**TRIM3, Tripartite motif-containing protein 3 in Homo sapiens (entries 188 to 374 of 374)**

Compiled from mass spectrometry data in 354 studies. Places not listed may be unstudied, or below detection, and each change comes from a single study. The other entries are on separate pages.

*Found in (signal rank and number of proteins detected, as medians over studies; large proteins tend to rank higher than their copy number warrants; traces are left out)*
• ovarian clear cell carcinoma cells: no. 3900 of 6100 (1 study)
• A549-ACE2 cells (Homo sapiens with Severe acute respiratory syndrome coronavirus 2): no. 4000 of 6300 (1 study)
• HCT116 cells: no. 4400 of 7700 (4 studies, 4000 to 5200)
• aortic smooth muscle cells: no. 3700 of 5300 (1 study)
• brain organoids (Homo sapiens with Oropouche virus): no. 3700 of 5200 (1 study)
• HMC3 cells: no. 4500 of 8100 (2 studies, 4500 to 4600)
• MDA-MB-468 cells: no. 4600 of 8200 (2 studies, 3900 to 5300)
• colon goblet cells: no. 4200 of 6800 (1 study)
• pancreatic neuroendocrine neoplasm: no. 4300 of 7000 (1 study)
• astrocytes (Homo sapiens with Severe acute respiratory syndrome coronavirus 2): no. 3800 of 5600 (1 study)
• U2OS cells: no. 4500 of 7600 (7 studies, 2500 to 4600)
• hepatic stellate cells: no. 4100 of 6400 (1 study)
• astrocytes (Homo sapiens with Human immunodeficiency virus 1 with Severe acute respiratory syndrome coronavirus 2): no. 3900 of 5600 (1 study)
• transplanted colon organoids: no. 4200 of 6700 (1 study)
• umbilical vein endothelial cells: no. 4200 of 6500 (1 study)
• Ewing sarcoma cells: no. 4500 of 7300 (1 study)
• LX-2 cells: no. 4500 of 7300 (2 studies, 3900 to 5000)
• HT-29 cells: no. 5100 of 9400 (2 studies, 4900 to 5300)
• K562 cells: no. 4700 of 7700 (2 studies, 4400 to 4900)
• LS1034 cells: no. 4700 of 7900 (1 study)
• osteosarcoma cells: no. 4500 of 7100 (1 study)
• left ventricle: no. 4200 of 6100 (2 studies, 3500 to 5000)
• kidney cortex: no. 4200 of 6200 (1 study)
• renal proximal tubular epithelial cells: no. 4700 of 7500 (1 study)
• SK-MEL-2 cells: no. 4400 of 6600 (1 study)
• glioma stem cells: no. 5000 of 8500 (2 studies, 4900 to 5000)
• HEK293 cells: no. 4700 of 7700 (8 studies, middle half 4000 to 5600)
• HEK293T cells: no. 5000 of 8300 (6 studies, 4500 to 5600)
• COR-L24 cells: no. 5000 of 8500 (1 study)
• iPSC-derived microglia: no. 4500 of 6700 (2 studies, 4300 to 4800)
• lymphoma cell lines: no. 5300 of 9100 (1 study)
• SW1463 cells: no. 5100 of 8600 (1 study)
• exocrine pancreas: no. 4500 of 6700 (1 study)
• MCF10A cells: no. 5100 of 8400 (2 studies, 4800 to 5400)
• VCaP cells: no. 4700 of 7100 (1 study)
• HAP1 cells: no. 4900 of 7800 (2 studies, 4900 to 5000)
• neural progenitor cells: no. 4800 of 7300 (3 studies, 3600 to 5000)
• metastatic pancreatic ductal adenocarcinoma tumor: no. 4700 of 7000 (1 study)
• NCI-H1975 cells: no. 5000 of 7900 (1 study)
• renal proximal tubular epithelial cells (Homo sapiens with BK polyomavirus): no. 4900 of 7500 (1 study)
• colon organoids: no. 4900 of 7400 (1 study)
• RKO cells: no. 4900 of 7300 (2 studies, 4700 to 5000)
• 22Rv1 cells: no. 4700 of 6700 (3 studies, 2900 to 5100)
• TT cells: no. 5100 of 8100 (1 study)
• OV231 cells: no. 4800 of 7200 (1 study)
• iPSC-derived astrocytes (Homo sapiens with JC polyomavirus): no. 5000 of 7600 (1 study)
• liver metastasis: no. 4800 of 7000 (1 study)
• BT-20 cells: no. 5200 of 8100 (1 study)
• LM2 cells: no. 4900 of 7400 (1 study)
• D283 Med cells: no. 5700 of 9600 (1 study)
• Caco-2 cells (Homo sapiens with Severe acute respiratory syndrome coronavirus 2): no. 5000 of 7400 (1 study)
• SNU-C5 cells (Homo sapiens with Escherichia coli): no. 5600 of 9100 (1 study)
• SNU-C5 cells: no. 5200 of 8000 (1 study)
• HepG2 cells: no. 5500 of 8900 (2 studies, 5200 to 5900)
• embryoid bodies: no. 5900 of 9500 (1 study)
• Jurkat cells: no. 5600 of 8400 (2 studies, 5000 to 6200)
• HaCaT cells: no. 5900 of 9000 (2 studies, 5700 to 6000)
• NCI-H660 cells: no. 6100 of 9500 (1 study)
• A375 cells: no. 6200 of 9000 (1 study)
• head and neck squamous cell carcinoma tumor: no. 6400 of 9200 (1 study)

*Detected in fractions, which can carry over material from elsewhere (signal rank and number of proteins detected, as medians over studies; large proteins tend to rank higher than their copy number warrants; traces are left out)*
• angular gyrus, sarkosyl-insoluble fraction: no. 560 of 7500 (1 study)
• SK-BR-3 cells, membranes: no. 530 of 2500 (1 study)
• frontal cortex, sarkosyl-insoluble fraction: no. 560 of 2100 (1 study)
• cerebral cortex, sarkosyl-insoluble fraction: no. 540 of 1800 (1 study)
• cerebral cortex, synaptoneurosomes: no. 1400 of 5400 (1 study)
• fibroblasts, organelles (Homo sapiens with Murine respirovirus): no. 1800 of 6700 (1 study)
• cerebral cortex, microvessels: no. 1800 of 6100 (1 study)
• fibroblasts, organelles: no. 1900 of 6700 (1 study)
• engineered vascular tissue, ECM-enriched extract (guanidine): no. 2100 of 7800 (1 study)

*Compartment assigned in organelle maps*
• nucleus (UniProt gives cytoplasm and early endosome): U2OS cells, Flp-In 293 cells, HEK293 cells, CFBE41o- cells

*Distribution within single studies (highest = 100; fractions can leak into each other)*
• thyroid cancer cells 100, pleura cancer cell lines 91, autonomic ganglia cancer cell lines 71, prostate cancer cell lines 70, down to haematopoietic and lymphoid cancer cell lines 26
• SK-BR-3 cells 100, LCC2 cells 48, HCC1187 cells 24, BT-549 cells 22, down to HCC1937 cells 18
• HCC1419 cells 100, T47D cells 33, MDA-MB-157 cells 23, HCC1143 cells 21, down to HCC38 cells 16
• MDA-MB-453 cells 100, SUM185PE cells 70, MDA-MB-468 cells 29, HCC2157 cells 29, down to HCC1937 cells 23
• SK-MEL-3 cells 100, G-361 cells 69, SK-MEL-1 cells 32, RPMI-7951 cells 30, down to A375 cells 15
• TALL-104 cells 100, COG-LL-355h cells 59, MOLT-17 cells 56, ALL-PO cells 54, down to MOLT-4 cells 24
• SK-BR-3 cells membranes 100
• SK-MEL-147 cells 100, SK-MEL-2 cells 90, BLM cells 86, MCF7 cells 68, down to Jurkat cells 15
• AsPC-1 cells 100, PANC-1 cells 47, SW1990 cells 28, Panc 10.05 cells 21, down to HPAC cells 3

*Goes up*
• bleomycin (60 ug/mL, 72 h) vs DMSO control [human A549 lung adenocarcinoma cells]: 2.4-fold (n=5)
• cisplatin vs dimethylformamide vehicle [human A549 lung carcinoma cells]: 2.2-fold (n=5)
• triple-negative breast tumor vs matched adjacent non-tumor tissue [surgically resected breast tissue from patients with triple-negative breast cancer]: 2-fold (n=9)
• day 70 vs day 0 of differentiation [human cerebral organoids derived from stem cells]: 1.5-fold (n=4)
• day 120 vs day 0 of differentiation [human cerebral organoids derived from stem cells]: 1.7-fold (n=4)
• differentiated cells vs stem cells [differentiated epithelial cells of human colon organoids grown in vitro vs stem cells of human colon organoids grown in vitro]: 1.7-fold (n=3)
• cortical organoids (IDMA medium) vs undifferentiated iPSCs [10-week cortical organoids differentiated from human induced pluripotent stem cells vs human induced pluripotent stem cells (UCLiOO017-A-1 line)]: 28-fold (n=3)
• cortical organoids (BrainPhys medium) vs undifferentiated iPSCs [10-week cortical organoids differentiated from human induced pluripotent stem cells vs human induced pluripotent stem cells (UCLiOO017-A-1 line)]: 17-fold (n=3)
• 14 days of differentiation (PBS) vs undifferentiated [human neural stem cells differentiated in culture for 14 days vs human neural stem cells in culture]: 2.1-fold (n=3)
• 120 days of differentiation vs undifferentiated stem cells [human neocortex-derived neuroepithelial stem cell cultures]: 2.9-fold (n=2)
• embryoid body differentiation vs undifferentiated stem cells [embryoid bodies differentiated from human HS980 embryonic stem cells vs human HS980 embryonic stem cells]: 1.4-fold (n=3)
• 5 µM FRB44 vs untreated [patient-derived GNS166 glioma stem cells cultured as adherent neural stem cell cultures]: 1.6-fold (n=4)
• 5 µM FRB56 vs untreated [patient-derived GNS166 glioma stem cells cultured as adherent neural stem cell cultures]: 1.8-fold (n=4)
• gefitinib-resistant HCC827/GR vs parental HCC827 [human HCC827 lung adenocarcinoma cells]: 1.6-fold (n=3)
• chronic heat stress 39 °C for 4 days vs 37 °C, wild type [human HEK293T cells]: 1.8-fold (n=3)
• chronic heat stress 39 °C for 4 days vs 37 °C, Hsp90α knockout [human HEK293T cells]: 1.8-fold (n=3)
• chronic heat stress 39 °C for 4 days vs 37 °C, Hsp90β knockout [human HEK293T cells]: 1.9-fold (n=3)
• induced hepatocytes vs iPSCs, both control [induced hepatocytes differentiated from human iPSCs in culture vs human induced pluripotent stem cells]: 3.3-fold (n=5)
• Ngn2-induced neurons (18 days) vs hiPSCs [human hiPSC-derived Ngn2-induced neurons vs human hiPSCs]: 19-fold (n=2)
• day 1 vs day 0 of neuronal differentiation [H9 human embryonic stem cells differentiating into induced neurons by NGN2 induction]: 1.3-fold (n=2)
• day 2 vs day 0 of neuronal differentiation [H9 human embryonic stem cells differentiating into induced neurons by NGN2 induction]: 2-fold (n=2)
• day 4 vs day 0 of neuronal differentiation [H9 human embryonic stem cells differentiating into induced neurons by NGN2 induction]: 3.1-fold (n=2)
• day 6 vs day 0 of neuronal differentiation [H9 human embryonic stem cells differentiating into induced neurons by NGN2 induction]: 2.7-fold (n=2); this study has 4 more such comparisons
• 9 days of differentiation vs undifferentiated iPSCs [human iPSC-derived NGN2-induced glial-free excitatory neurons (igNeurons) differentiated from iPSCs]: 11-fold (n=3)
• day 40 neurons vs undifferentiated iPSCs [human iPSC-derived NGN2-induced glial-free excitatory neurons (igNeurons) differentiated from iPSCs]: 12-fold (n=3)
• day 7 of neuronal induction vs undifferentiated iPSCs [human iPSC-derived cells carrying doxycycline-inducible NGN2, cultured feeder-free]: 15-fold (n=3)
• day 14 of neuronal induction vs undifferentiated iPSCs [human iPSC-derived cells carrying doxycycline-inducible NGN2, cultured feeder-free]: 17-fold (n=3)
• JC polyomavirus infection (day 21) vs mock infection [small extracellular vesicles from the supernatant of human iPSC-derived astrocytes]: 2.1-fold (n=4)
• day 17 of differentiation vs day 0 [human induced pluripotent stem cells differentiated into keratinocytes in culture]: 1.9-fold (n=5)
• day 3 of neuronal differentiation vs undifferentiated iPSCs [human KOLF2.1J iPSCs differentiated into neurons in culture]: 4.1-fold (n=5)
• day 7 of neuronal differentiation vs undifferentiated iPSCs [human KOLF2.1J iPSCs differentiated into neurons in culture]: 10-fold (n=5)
• day 10 of neuronal differentiation vs undifferentiated iPSCs [human KOLF2.1J iPSCs differentiated into neurons in culture]: 12-fold (n=5)
• day 14 of neuronal differentiation vs undifferentiated iPSCs [human KOLF2.1J iPSCs differentiated into neurons in culture]: 13-fold (n=5); this study has 2 more such comparisons
• day 5 vs day 0 of doxycycline-induced NGN3 differentiation [human NGN3-inducible iPSC-derived neurons (NGN3m line) differentiated in culture]: quantified only in Day 5 (n=3)
• day 5 vs day 3 of doxycycline-induced NGN3 differentiation [human NGN3-inducible iPSC-derived neurons (NGN3m line) differentiated in culture]: 1.7-fold (n=3)
• day 13 of differentiation vs day 0 iPSCs [human Ff-I01 iPSCs differentiated into hepatocyte-like cells in 2D culture]: 1.8-fold (n=3)
• day 17 of differentiation vs day 0 iPSCs [human Ff-I01 iPSCs differentiated into hepatocyte-like cells in 2D culture]: 3.2-fold (n=2)
• day 21 of differentiation vs day 0 iPSCs [human Ff-I01 iPSCs differentiated into hepatocyte-like cells in 2D culture]: 5.7-fold (n=3)
• pitavastatin (24 h) vs DMSO, in LacZ-expressing cells [chronically BRAF-inhibitor adapted human K029A melanoma cells]: 1.9-fold (n=3)
• hepatocellular carcinoma tumor vs adjacent non-tumor tissue [liver tissue from patients with hepatocellular carcinoma]: 2.1-fold (n=124)
• LNCaP prostate cancer cells vs benign RWPE-1 cells, both in MEM [human LNCaP prostate cancer cells vs human RWPE-1 benign prostate epithelial cells]: 2-fold (n=3)
• 10 nM R1881 vs ethanol vehicle [human LNCaP cells grown in charcoal-stripped serum medium]: 3.2-fold (n=3)
• TGF-β1 (10 days) vs untreated [human MCF10A cells]: 1.5-fold (n=2)
• co-culture with neural progenitor cells vs spheroids alone [human MCF-7 breast cancer cells FACS-sorted from 3D spheroids]: 1.6-fold (n=4)
• palbociclib (7 days) vs DMSO, serum-free medium for the last 24 h [human MDA-MB-231 breast cancer cells]: 1.3-fold (n=3)
• day 120 vs day 40 in hSYN1::dTomato+ neurons [hSYN1::dTomato-positive cells FACS-sorted from telencephalic organoids grown from human H9 dual reporter stem cells]: 1.4-fold (n=3)
• EZH2 inhibitor vs DMSO [human OCI-Ly7 diffuse large B cell lymphoma cells]: 1.7-fold (n=4)
• PC3 prostate cancer cells vs benign RWPE-1 cells, both in MEM [human PC3 prostate cancer cells vs human RWPE-1 benign prostate epithelial cells]: 2.2-fold (n=3)
• day 18 vs day 0 of neuronal induction, 2D culture [human ReNcell neural stem cells differentiated into neurons]: 1.9-fold (n=2)
• day 8 vs day 0 of neuronal induction, 3D culture [human ReNcell neural stem cells differentiated into neurons]: 1.5-fold (n=2)
• day 18 vs day 0 of neuronal induction, 3D culture [human ReNcell neural stem cells differentiated into neurons]: 1.8-fold (n=2)
• CTCF degradation by IAA (48 h) vs untreated [human SEM B-cell acute lymphoblastic leukemia cells carrying an auxin-inducible degron on CTCF]: 1.4-fold (n=3)
• retinoic acid (7 days) vs vehicle [human SH-SY5Y neuroblastoma cells]: quantified only in RA 7 d (n=3)
• FT671 vs DMSO, undifferentiated [human SH-SY5Y neuroblastoma cells]: 3.4-fold (n=3)
• MZ1-resistant vs parental [human SUM159 breast cancer cells]: 1.8-fold (n=4)
• day 90 vs day 60 [intact dorsal forebrain-enriched telencephalic organoids grown from human H9 embryonic stem cells]: 1.5-fold (n=3)
• Nutlin-3a (24 h) vs DMSO, in RFX7 knock-out cells [human U2OS osteosarcoma cells]: 1.5-fold (n=10)

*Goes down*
• conversion into adipocyte-like cells vs non-converted fibroblasts [normal human dermal fibroblasts cultured in vitro]: 2.5-fold (n=6)
• rosiglitazone vs solvent control [adipocytes differentiated in culture from stromal vascular fraction cells of human subcutaneous adipose tissue]: 1.6-fold (n=7)
• MARCHF6 knockout vs non-targeting control [human HEK293T cells]: 1.3-fold (n=3)
• iPSC 201B7 vs parental dermal fibroblasts [human induced pluripotent stem cells 201B7 vs human dermal fibroblasts HDF1388 in culture]: 4.1-fold (n=3)
• chronic BRAF-inhibitor resistant vs parental, both DMSO-treated [human K029A melanoma cells]: 2.4-fold (n=3)
• tamoxifen-resistant (TAMR) vs parental, both serum-starved and unstimulated [human MCF7 breast cancer cells]: 2.1-fold (n=3)
• tamoxifen-resistant (TAMR) cells with 4-hydroxytamoxifen vs parental cells in normal medium [human MCF7 breast cancer cells]: 1.8-fold (n=3)
• day 59 duct-like organoids vs day 13 pancreatic progenitors [pancreatic cells differentiated in vitro from human embryonic stem cell line HUES8]: 1.9-fold (n=3)
• rosiglitazone vs DMSO (8 days) [in vitro differentiated human SGBS adipocytes]: 1.8-fold (n=3)
• 10 µM TBBPS vs DMSO (8 days) [in vitro differentiated human SGBS adipocytes]: 1.7-fold (n=4)
• 10 µM TCBPS vs DMSO (8 days) [in vitro differentiated human SGBS adipocytes]: 1.6-fold (n=4)
• 10-fold excess cysteine vs complete medium (24 h) [human SKBR3 cells]: 1.6-fold (n=3)
• MPP8 knockout vs non-targeting control [human SK-N-BE2 neuroblastoma cells expressing Cas9]: quantified only in NTC control (n=3)
• H2O2 (60 min) vs untreated [chromatin fraction of human U2OS cells]: 3.4-fold (n=4)

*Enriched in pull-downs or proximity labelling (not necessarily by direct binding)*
• ARNTL pull-down vs IgG, enzalutamide-resistant 42D cells [RIME pull-downs from human 42D enzalutamide-resistant prostate cancer cells]: quantified only in ARNTL 42D (n=4)
• LNA phosphorothioate SSO pull-down vs beads alone [streptavidin bead pull-downs from lysates of differentiated human KM571 muscle cells]: quantified only in LNA SSO (n=3)
• 2'MOE phosphorothioate SSO pull-down vs beads alone [streptavidin bead pull-downs from lysates of differentiated human KM571 muscle cells]: quantified only in 2'MOE SSO (n=3)
• tcDNA phosphorothioate SSO pull-down vs beads alone [streptavidin bead pull-downs from lysates of differentiated human KM571 muscle cells]: quantified only in tcDNA SSO (n=3)
• tcDNA TSB-C1 pull-down vs beads alone [streptavidin bead pull-downs from lysates of differentiated human KM571 muscle cells]: quantified only in tcDNA TSB-C1 (n=3)
• tcDNA TSB-T3 pull-down vs beads alone [streptavidin bead pull-downs from lysates of differentiated human KM571 muscle cells]: quantified only in tcDNA TSB-T3 (n=3)
• ADAR1 p150 wild-type bait vs GFP control bait, interferon treated [tagged-bait pull-downs from human Flp-In T-REx 293 cells]: quantified only in p150 WT IFN (n=3)
• anti-Protrudin immunoprecipitation vs no-antibody control [immunoprecipitates from DSP-crosslinked human HCT116 cells]: quantified only in Protrudin IP (n=3)
• BirA-TRIM3 wild type vs BirA alone, no proteasome inhibitor [streptavidin pull-downs of biotinylated AviTag-ubiquitin from human HEK293T cells co-expressing HA-BirA fusions]: 2.6-fold (n=4)
• BirA-TRIM3 wild type vs BirA alone, both with proteasome inhibitor [streptavidin pull-downs of biotinylated AviTag-ubiquitin from human HEK293T cells co-expressing HA-BirA fusions]: 2.3-fold (n=2)
• mouse anti-ITM2B pull-down vs mouse IgG control [anti-ITM2B immunoprecipitates from post-mortem human retina]: 15-fold (n=3, technical repeats)

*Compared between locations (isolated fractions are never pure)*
• cancer-associated fibroblasts vs cancer cell lines [Homo sapiens]: 2.7-fold higher (n=3)
• membrane/organelle fraction vs cytosol, resting cells [Homo sapiens CD4+ T cells]: 1.9-fold lower (n=3)
• foreskin fibroblasts vs H9 embryonic stem cells [Homo sapiens]: 1.6-fold higher (n=3)
• HLE cells vs PH5CH hepatocytes [Homo sapiens]: 1.8-fold higher (n=3)
• hSYN1::dTomato+ neurons vs SOX2::EGFP+ progenitors at day 40 [Homo sapiens]: 1.7-fold higher (n=3)
• hSYN1::dTomato+ neurons vs SOX2::EGFP+ progenitors at day 60 [Homo sapiens]: 1.7-fold higher (n=3)
• hSYN1::dTomato+ neurons vs SOX2::EGFP+ progenitors at day 90 [Homo sapiens]: 1.7-fold higher (n=3)
• hSYN1::dTomato+ neurons vs SOX2::EGFP+ progenitors at day 120 [Homo sapiens]: 1.9-fold higher (n=3)
• islets vs exocrine tissue, non-pregnant [Homo sapiens]: 1.9-fold higher (n=6)
• extruded nanovesicles vs whole cell lysate [Homo sapiens trophectoderm stem cells]: quantified only in Extruded NVs (n=5)

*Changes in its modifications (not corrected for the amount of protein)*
• S437 phosphorylation (O75382): MRTX1257 (72 h) vs DMSO [human NCI-H358 lung cancer cells]: 1.3-fold higher (n=4)
• S437 phosphorylation (O75382): vvDD-IL2 vaccinia virus infection vs mock [human PANC-1 pancreatic carcinoma cells]: 1.4-fold higher (n=4)
• S437 phosphorylation (O75382): kinase-dead DYRK1A(K188R)-SFB vs wild-type DYRK1A-SFB overexpression [human RPE-1 retinal pigment epithelial cells]: 1.4-fold lower (n=4)
• S454 phosphorylation (O75382): 10% serum (10 min) vs untreated [human ML-1 cells]: 4.5-fold higher (n=4)
• S454 phosphorylation (O75382): vvDD-IL2 vaccinia virus infection vs mock [human PANC-1 pancreatic carcinoma cells]: 2.1-fold higher (n=4)
• S455 phosphorylation (O75382): monkeypox virus infection (24 h) vs mock [human foreskin fibroblast HFF-1 cells]: 1.5-fold lower (n=5)
• S455 phosphorylation (O75382): vvDD-IL2 vaccinia virus infection vs mock [human PANC-1 pancreatic carcinoma cells]: 1.8-fold higher (n=4)
• S458 phosphorylation (O75382): monkeypox virus infection (24 h) vs mock [human foreskin fibroblast HFF-1 cells]: 1.5-fold lower (n=5)
• S458 phosphorylation (O75382): vvDD-IL2 vaccinia virus infection vs mock [human PANC-1 pancreatic carcinoma cells]: 2-fold higher (n=4)
• S7 phosphorylation (O75382): CRP-XL (10 µg/ml, 5 min) vs resting [washed blood platelets from healthy adult volunteers]: 1.3-fold lower (n=5)
• S7 phosphorylation (O75382): MRTX1257 (24 h) vs DMSO [human NCI-H358 lung cancer cells]: 1.4-fold higher (n=4)
• S7 phosphorylation (O75382): okadaic acid vs untreated [human retinal pigment epithelial cells]: 1.4-fold lower (n=3)
• S7 phosphorylation (O75382): DYRK1B-SFB overexpression (doxycycline, 36 h) vs DYRK1B control line [human RPE1 epithelial cells]: 1.5-fold higher (n=2)
• S7 phosphorylation (O75382): DYRK1A(WT)-SFB overexpression vs parental [human RPE-1 retinal pigment epithelial cells]: 2-fold higher (n=4)
• S7 phosphorylation (O75382): kinase-dead DYRK1A(K188R)-SFB vs wild-type DYRK1A-SFB overexpression [human RPE-1 retinal pigment epithelial cells]: 2.1-fold lower (n=4)
• S7 phosphorylation (O75382): 2 µM rosiglitazone vs solvent control [differentiated human SGBS adipocytes at day 12]: 1.6-fold lower (n=4)